Template-activating factor I (Tc00.1047053508153.164), Trypanosoma cruzi

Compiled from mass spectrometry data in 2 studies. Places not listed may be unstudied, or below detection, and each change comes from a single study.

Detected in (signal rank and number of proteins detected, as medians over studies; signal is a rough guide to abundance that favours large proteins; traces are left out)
* epimastigotes: rank 2100 of 7500 (1 study)
* cultured cells: rank 1100 of 1900 (1 study)
* amastigotes: rank 2300 of 4700 (1 study)